== Whole-body proteome of wild-type C. elegans at day 15 versus day 1 of adulthood [1-205 of 1646] ==

Synchronized wild-type (N2) hermaphrodites were kept on FUdR from the late L4 stage to block progeny development. Whole worms were collected on the first day of adulthood and at day 15, washed free of bacteria and lysed in urea. Total protein levels were compared by label-free mass spectrometry. At day 15 the animals are aged, with median lifespan in this strain about 19 days.

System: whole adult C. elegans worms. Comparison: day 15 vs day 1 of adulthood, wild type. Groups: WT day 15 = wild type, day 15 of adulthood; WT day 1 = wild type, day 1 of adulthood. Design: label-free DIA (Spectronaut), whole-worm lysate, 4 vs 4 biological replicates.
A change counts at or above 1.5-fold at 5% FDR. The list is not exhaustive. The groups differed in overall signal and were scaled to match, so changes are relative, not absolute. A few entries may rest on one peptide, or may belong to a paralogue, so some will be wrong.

Of 4155 proteins compared, 803 were higher and 843 lower in “WT day 15” than in “WT day 1”.

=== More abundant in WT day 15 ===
HtrL domain containing (CELE_T11F9.12): 37×, 4/4 agree, q=4e-06; BTB domain-containing protein (CELE_T05E12.3): 30×, 4/4 agree, q=3e-05; Major facilitator superfamily (MFS) profile domain-containing protein (CELE_T27D12.1): 24×, 4/4 agree, q=5e-05; Lysozyme-like protein 7 (lys-7): 21×, 4/4 agree, q=3e-07; Adenylyltransferase and sulfurtransferase MOCS3 (moc-3): 21×, 3/3 agree, q=0.02; TIL domain-containing protein (C25E10.8): 17×, 4/4 agree, q=6e-06; TransThyretin-Related family domain (ttr-45): 16×, 4/4 agree, q=3e-07; NUC153 domain-containing protein (CELE_F58B3.4): 15×, 3/3 agree, q=8e-05; RNA-binding protein asd-2 (asd-2): 13×, 4/4 agree, q=3e-05; Intermediate filament protein ifa-3 (ifa-3): 13×, 4/4 agree, q=4e-07; Methyl-CpG BinDing protein (mbd-2): 13×, 4/4 agree, q=0.001; BMERB domain-containing protein (CELE_Y54G2A.41): 12×, 2/2 agree, q=8e-06; Chitin-binding type-2 domain-containing protein (C39D10.7): 12×, 4/4 agree, q=5e-07; Fatty Acid/Retinol binding protein (far-3): 12×, 4/4 agree, q=3e-06; Uncharacterized protein B0403.3 (B0403.3): 12×, 4/4 agree, q=0.0003; INSulin related (ins-19): 12×, 4/4 agree, q=1e-06; Polycystin cation channel PKD1/PKD2 domain-containing protein (cup-5): 12×, 4/4 agree, q=0.006; Uncharacterized protein R10H1.1 (R10H1.1): 12×, 3/3 agree, q=0.003; Uterine Lumin Expressed/locailized (ule-5): 11×, 4/4 agree, q=3e-07; Peroxidase skpo-1 (skpo-1): 11×, 4/4 agree, q=1e-06; PERMeable eggshell (perm-4): 11×, 4/4 agree, q=4e-07.
UDP-GlucuronosylTransferase (ugt-28): 10×, 3/3 agree, q=0.007; TEP (ThiolEster containing Protein) (tep-1): 10×, 4/4 agree, q=5e-06; PERMeable eggshell (perm-2): 10×, 4/4 agree, q=1e-06; COLlagen (col-153): 9.8×, 4/4 agree, q=3e-05; Toxin (CELE_F57C2.4): 9.6×, 4/4 agree, q=1e-05; Glutathione peroxidase (gpx-7): 9.5×, 4/4 agree, q=4e-07; DUF19 domain-containing protein (CELE_Y57G11C.40): 9.1×, 4/4 agree, q=7e-05; Uterine Lumin Expressed/locailized (ule-1): 9×, 4/4 agree, q=3e-06; CYtochrome P450 family (cyp-14a5): 9×, 4/4 agree, q=3e-07; Conserved secreted protein (CELE_Y62H9A.5): 8.9×, 4/4 agree, q=4e-06; T20D4.11-like domain-containing protein (CELE_D1086.1): 8.7×, 4/4 agree, q=5e-06; ShKT domain-containing protein (C14C6.5): 8.7×, 4/4 agree, q=9e-06; T20D4.11-like domain-containing protein (CELE_Y43F8B.11): 8.5×, 4/4 agree, q=0.0003; P-GlycoProtein related (pgp-6): 8.3×, 4/4 agree, q=3e-07; Chondroitin proteoglycan-2 (cpg-2): 8.2×, 4/4 agree, q=2e-06; FUMarase (fum-1): 8.1×, 4/4 agree, q=1e-05; TransThyretin-Related family domain (ttr-41): 8×, 4/4 agree, q=8e-05; Protein MNN4-like (C54E10.6): 8×, 4/4 agree, q=0.0003; SXP/RAL-2 family protein Ani s 5-like cation-binding domain-containing protein (C42D4.1): 7.8×, 4/4 agree, q=1e-06; Chitinase-like protein C25A8.4 (cht-3): 7.8×, 4/4 agree, q=4e-06; DNA ligase 1 (lig-1): 7.7×, 4/4 agree, q=0.0002.
Infection Response protein (irg-5): 7.6×, 4/4 agree, q=8e-05; PDZ domain-containing protein (CELE_T19B10.5): 7.6×, 3/3 agree, q=0.002; Protein irg-1 (irg-1): 7.5×, 4/4 agree, q=1e-05; Cuticle protein (CELE_E04F6.8): 7.5×, 4/4 agree, q=1e-06; TransThyretin-Related family domain (ttr-51): 7.4×, 4/4 agree, q=6e-06; SaPosin-like Protein family (spp-15): 7.3×, 4/4 agree, q=0.0006; N-acyl-phosphatidylethanolamine-hydrolyzing phospholipase D 2 (nape-2): 7.3×, 4/4 agree, q=3e-05; AlkylGuanine DNA alkylTransferase (agt-1): 7.2×, 4/4 agree, q=5e-06; Cell death-related nuclease 2 (crn-2): 7.1×, 4/4 agree, q=2e-06; Peptidase S1 domain-containing protein (CELE_F48E3.4): 7.1×, 4/4 agree, q=7e-05; UDP-glucuronosyltransferase (ugt-26): 7.1×, 4/4 agree, q=2e-06; Transthyretin-like protein 3 (ttr-3): 7×, 4/4 agree, q=7e-05; Periplasmic protein (CELE_E04F6.9): 7×, 4/4 agree, q=3e-05; TIL domain-containing protein (C53B7.2): 6.8×, 4/4 agree, q=2e-06; Heat shock protein hsp-16.2 (hsp-16.2): 6.8×, 4/4 agree, q=9e-05; T20D4.11-like domain-containing protein (CELE_ZK105.1): 6.7×, 4/4 agree, q=0.0001; Neuropeptide-Like Protein (CELE_ZK813.7): 6.6×, 4/4 agree, q=0.001; Uterine Lumin Expressed/locailized (ule-2): 6.5×, 4/4 agree, q=1e-06; MaLonyl CoA Decarboxylase (mlcd-1): 6.4×, 4/4 agree, q=0.001; UPF0376 protein C36C5.12 (C36C5.12): 6.4×, 4/4 agree, q=3e-06; TransThyretin-Related family domain (ttr-54): 6.3×, 4/4 agree, q=0.0002.
TransThyretin-Related family domain (ttr-6): 6.3×, 4/4 agree, q=3e-07; Lysosome-Related Organelle protein (CELE_W05H9.1): 6.2×, 4/4 agree, q=1e-06; Ribosomal protein, Large subunit, Acidic (P1) (rla-2): 6.1×, 4/4 agree, q=0.0007; UPF0375 protein Y45F10C.2 (Y45F10C.2/C08F11.12): 6.1×, 4/4 agree, q=2e-05; Cystatin cpi-1 (cpi-1): 6.1×, 4/4 agree, q=1e-05; Retrotransposon protein (CELE_F07B7.2): 6.1×, 4/4 agree, q=0.02; T20D4.11-like domain-containing protein (CELE_F08D12.7): 6×, 4/4 agree, q=4e-06; ELRR (Extracellular Leucine-Rich Repeat) ONly (lron-10): 5.9×, 4/4 agree, q=0.003; Beta-hexosaminidase A (hex-1): 5.9×, 4/4 agree, q=6e-06; TIL domain-containing protein (CELE_F53C11.9): 5.9×, 4/4 agree, q=4e-05.

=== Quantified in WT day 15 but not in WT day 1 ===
Secreted protein (CELE_F08B12.4): 4/4 replicates; N-acetylgalactosaminide beta-1,3-galactosyltransferase (CELE_W09D10.5): 4/4 replicates; Phosphoenolypyruvate CarboxyKinase (pck-1): 4/4 replicates; Domain of unknown function DB domain-containing protein (CELE_T23F11.6): 4/4 replicates; Ferritin (ftn-1): 4/4 replicates.

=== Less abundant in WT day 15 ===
Aldehyde dehydrogenase (alh-5): 510×, 2/2 agree, q=0.05; IWS1-like protein (F13B12.1): 84×, 4/4 agree, q=3e-07; Folate-like transporter 2 (folt-2): 29×, 2/2 agree, q=0.0002; Neuropeptide-Like Protein (nlp-24): 19×, 3/3 agree, q=5e-06; MAGI (Membrane Associated Guanylate kinase Inverted) homolog (magi-1): 19×, 4/4 agree, q=0.03; Patterned Expression Site (pes-7): 14×, 2/2 agree, q=0.0005; LYSozyme (lys-4): 13×, 4/4 agree, q=0.0003; B30.2/SPRY domain-containing protein (CELE_F45D11.15): 12×, 4/4 agree, q=0.0007; Neuropeptide-like protein 31 (nlp-31/nlp-29/nlp-28): 12×, 4/4 agree, q=0.0003; Large ribosomal subunit protein eL28 (rpl-28): 12×, 4/4 agree, q=6e-05; Glutaredoxin-1 (glrx-10): 12×, 3/3 agree, q=2e-06; Protein Up-regulated in Daf-2(Gf) (pud-2.1): 11×, 4/4 agree, q=1e-05; Heterogeneous nuclear RibonucleoProtein U (hrpu-1): 10×, 3/3 agree, q=0.04; Serine carboxypeptidase ctsa-1.2 (ctsa-1.2): 9.8×, 4/4 agree, q=3e-07; Mitochondrial Ribosomal Protein, Large (mrpl-13): 9.8×, 3/3 agree, q=0.003; Protein Up-regulated in Daf-2(Gf) (pud-1.2): 9.4×, 4/4 agree, q=4e-06; Glycine Rich Secreted Protein (grsp-3): 9.3×, 2/2 agree, q=0.02; Putative H/ACA ribonucleoprotein complex subunit 3 (nola-3): 9.2×, 4/4 agree, q=4e-07; CPG4 domain-containing protein (CELE_E01G4.6): 9.1×, 4/4 agree, q=0.0004; Hikeshi-like domain-containing protein (CELE_F42A6.6): 8.6×, 2/2 agree, q=0.05; Acetyl-CoA carboxylase (pod-2): 8.5×, 4/4 agree, q=9e-05; Autophagy-related protein 2 (atg-2): 8.5×, 2/2 agree, q=0.0007.
Acetyl-coenzyme A synthetase (acs-19): 8.3×, 2/2 agree, q=9e-05; COLlagen (col-160): 8.2×, 2/2 agree, q=0.0005; CRAL/TRIO and GOLD domain suppressor of activated Ras (cgr-1): 8×, 3/3 agree, q=0.005; Intrinsically Disordered Protein, class C (CELE_T06E4.12): 8×, 2/2 agree, q=0.02; N-acetylglucosamine-6-phosphate deacetylase (F59B2.3): 7.9×, 4/4 agree, q=0.001; Invertebrate LYSozyme (ilys-5): 7.7×, 4/4 agree, q=1e-05; Acyl-coenzyme A oxidase acox-3 (acox-3): 7.7×, 4/4 agree, q=0.001; JuMonJi (Transcription factor) Domain protein (jmjd-5): 7.6×, 2/2 agree, q=0.04; Small ribosomal subunit protein uS12 (rps-23): 7.4×, 4/4 agree, q=2e-06; Large ribosomal subunit protein uL5B (rpl-11.2): 7.2×, 4/4 agree, q=2e-06; Domain of unknown function DB domain-containing protein (CELE_F26G1.5): 7.1×, 2/2 agree, q=0.001; Putative ATP synthase subunit epsilon, mitochondrial (R05D3.6): 7×, 4/4 agree, q=4e-05; Aspartic protease 10 (hrg-7): 6.9×, 4/4 agree, q=0.0001; RNA binding protein (CELE_F15E6.3): 6.9×, 2/2 agree, q=0.003; Cystatin (C39B5.5): 6.9×, 4/4 agree, q=0.0001; Small ribosomal subunit protein eS8 (rps-8): 6.7×, 4/4 agree, q=2e-06; Small nuclear ribonucleoprotein Sm D3 (snr-1): 6.7×, 4/4 agree, q=0.0002; TWiK family of potassium channels (twk-9): 6.3×, 2/2 agree, q=0.0003; Large ribosomal subunit protein eL21 (rpl-21): 6.2×, 4/4 agree, q=2e-06; Galectin (lec-10): 6.1×, 3/3 agree, q=0.0006; Probable acyl-coenzyme A oxidase acox-1.5 (acox-1.5): 6×, 3/3 agree, q=0.0005; Large ribosomal subunit protein uL22 (rpl-17): 5.8×, 4/4 agree, q=9e-05.
Putative exosome complex component RRP41 (exos-4.1): 5.8×, 3/3 agree, q=0.0007; Putative aminopeptidase-2 (T16G12.1): 5.7×, 2/2 agree, q=0.0001; Ribosomal Protein, Large subunit (rpl-32): 5.7×, 4/4 agree, q=4e-05; GRounDhog (Hedgehog-like family) (grd-14): 5.7×, 2/2 agree, q=0.003; Delta(12) fatty acid desaturase fat-2 (fat-2): 5.6×, 4/4 agree, q=1e-05; 5C820 (pud-3): 5.6×, 2/2 agree, q=0.01; Calcium load-activated calcium channel homolog (F22B5.10): 5.6×, 2/2 agree, q=0.005; LiPid Depleted (lpd-8): 5.5×, 3/3 agree, q=0.0006; Large ribosomal subunit protein eL39 (rpl-39): 5.5×, 3/3 agree, q=1e-05; Lipase lipl-5 (lipl-5): 5.5×, 3/3 agree, q=0.0007; Mitochondrial import inner membrane translocase subunit tim-16 (F45G2.8): 5.4×, 3/3 agree, q=0.003; Large ribosomal subunit protein eL42 (rpl-36A): 5.4×, 4/4 agree, q=5e-05; Amidophosphoribosyltransferase (ppat-1): 5.4×, 2/2 agree, q=0.0004; Ribosomal Protein, Large subunit (rpl-34): 5.3×, 4/4 agree, q=9e-05; DAF-16/FOXO Controlled, germline Tumor affecting (dct-16): 5.2×, 4/4 agree, q=6e-06; 3-hydroxyacyl-CoA dehydrogenase NAD binding domain-containing protein (CELE_F21C10.10): 5.2×, 4/4 agree, q=0.0001; Large ribosomal subunit protein uL16 (rpl-10L): 5.2×, 4/4 agree, q=2e-06; Small ribosomal subunit protein uS11 (rps-14): 5.2×, 4/4 agree, q=0.0003; Poly(A) RNA polymerase gld-2 (gld-2): 5.2×, 2/2 agree, q=0.02; Large ribosomal subunit protein uL29 (rpl-35): 5.2×, 4/4 agree, q=0.0002; Large ribosomal subunit protein eL27 (rpl-27): 5.2×, 4/4 agree, q=4e-06; Ribokinase (CELE_F07A11.5): 5.1×, 4/4 agree, q=7e-05.
Probable [pyruvate dehydrogenase (acetyl-transferring)] kinase, mitochondrial (pdhk-2): 5.1×, 3/3 agree, q=0.0002; Dienelactone hydrolase domain-containing protein (CELE_D1022.4): 5.1×, 4/4 agree, q=0.0002; Putative serine protease K12H4.7 (K12H4.7): 5×, 4/4 agree, q=5e-06; Isocitrate dehydrogenase (idh-1): 4.9×, 4/4 agree, q=8e-05; GRounDhog (Hedgehog-like family) (grd-3): 4.9×, 4/4 agree, q=5e-06; Probable delta-1-pyrroline-5-carboxylate synthase (alh-13): 4.9×, 4/4 agree, q=0.0002.

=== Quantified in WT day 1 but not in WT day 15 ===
60S ribosomal protein L29 (rpl-29): 4/4 replicates; AQuaPorin or aquaglyceroporin related (aqp-2): 4/4 replicates; Actin-4 (act-4): 4/4 replicates; Small ribosomal subunit protein uS3m (mrps-24): 4/4 replicates; VWFA domain-containing protein (C24B9.3): 4/4 replicates; GTP cyclohydrolase 1 (cat-4): 4/4 replicates; U1 small nuclear ribonucleoprotein C (snrp-3): 4/4 replicates; Protein Up-regulated in Daf-2(Gf) (pud-4): 4/4 replicates; Ubiquitin carboxyl-terminal hydrolase (ubh-3): 4/4 replicates; Transmembrane protein (CELE_F55A12.2): 4/4 replicates; SaPosin-like Protein family (spp-23): 4/4 replicates; DeHydrogenases, Short chain (CELE_F26D2.15): 4/4 replicates; Long chain fatty acid elongase 5 (elo-5): 4/4 replicates; SEA domain-containing protein (CELE_Y45F10D.2): 4/4 replicates; Hydroxy-Acyl-CoA Dehydrogenase (hacd-1): 4/4 replicates; Lipoyl synthase, mitochondrial (lias-1): 4/4 replicates; Probable thioredoxin-2 (trx-2): 4/4 replicates; B-box type zinc finger protein ncl-1 (ncl-1): 4/4 replicates; DOMON domain-containing protein (CELE_F41D9.2): 4/4 replicates; NADH-ubiquinone oxidoreductase subunit (CELE_F48D6.4): 4/4 replicates; Mitochondrial Ribosomal Protein, Small (mrps-33): 4/4 replicates; MOlybdenum Cofactor biosynthesis (moc-2): 4/4 replicates; GRound-Like (Grd related) (grl-21): 4/4 replicates; Uncharacterized protein C45G9.6 (C45G9.6): 4/4 replicates; Long chain fatty acid elongase 6 (elo-6): 4/4 replicates; Omega-3 fatty acid desaturase fat-1 (fat-1): 4/4 replicates; UDP-GlucuronosylTransferase (ugt-41): 4/4 replicates; Major facilitator superfamily (MFS) profile domain-containing protein (C06H5.6): 4/4 replicates; ABC-type glutathione-S-conjugate transporter (mrp-1): 4/4 replicates.
Expressed conserved protein (CELE_F07A5.2): 4/4 replicates; GRound-Like (Grd related) (grl-7): 4/4 replicates; Probable Golgi transport protein 1 (eas-1): 4/4 replicates; GOLD domain-containing protein (C26C6.9): 4/4 replicates; Glycine Rich Secreted Protein (grsp-1): 4/4 replicates; High Incidence of Males (Increased X chromosome loss) (him-3): 4/4 replicates; CaeNaCin (Caenorhabditis bacteriocin) (cnc-8): 4/4 replicates; DOMON domain-containing protein Y73F4A.2 (Y73F4A.2): 4/4 replicates; Putative hydroxypyruvate isomerase (C05D11.5): 4/4 replicates; 28S ribosomal protein S18c, mitochondrial (CELE_T14B4.2): 4/4 replicates; CYtochrome P450 family (cyp-33c9): 4/4 replicates; RNA-binding protein rnp-1 (rnp-1): 4/4 replicates; Cytochrome b (ctb-1): 4/4 replicates; K Homology domain-containing protein (C23H3.3): 4/4 replicates; Actin interacting protein 3-like C-terminal domain-containing protein (CELE_Y71H2AM.15): 4/4 replicates; UDP-GlucuronosylTransferase (ugt-63): 4/4 replicates; DUF4440 domain-containing protein (C39D10.8): 4/4 replicates; Kinesin-like protein (zen-4): 4/4 replicates; Mediator of RNA polymerase II transcription subunit 15 (mdt-15): 4/4 replicates; Trifunctional purine biosynthetic protein adenosine-3 (CELE_F38B6.4): 4/4 replicates; Methylmalonic aciduria type A homolog, mitochondrial (mmaa-1): 4/4 replicates; Synaptotagmin-1 (snt-1): 4/4 replicates; Integrator complex subunit 1 R4 domain-containing protein (CELE_F32H2.10): 4/4 replicates; ATP-dependent Clp protease ATP-binding subunit clpX-like, mitochondrial (CELE_D2030.2): 4/4 replicates; Sperm-Specific family, class Q (ssq-4): 4/4 replicates; DUF3444 domain-containing protein (C06B3.6): 4/4 replicates.

Ribosomal and mitochondrial proteins tend to be lower in aged worms, and secreted proteins tend to be higher. Lipid-synthesis enzymes decline, including acetyl-CoA carboxylase pod-2 and the acetyl-CoA synthetase acs-19, and the elongase elo-5 was not detected in old worms. Ferritin ftn-1 and the gluconeogenic enzyme pck-1 were detected at day 15 but not at day 1.